**Pseudomonas syringae Glucose/Sorbosone dehydrogenase domain-containing protein (PSPTO_1608)**

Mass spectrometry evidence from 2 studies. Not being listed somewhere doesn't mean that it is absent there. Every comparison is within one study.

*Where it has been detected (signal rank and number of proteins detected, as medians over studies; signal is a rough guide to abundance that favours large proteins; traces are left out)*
  cultured cells; no. 540 of 3100 (1 study)
  leaf (Arabidopsis thaliana with Pseudomonas syringae); no. 1600 of 5400 (1 study)

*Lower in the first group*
  evolved strains after long-term serial passaging vs ancestral strain [Pseudomonas syringae pv. tomato DC3000 cells grown in KB medium]: 1.6x (n=3)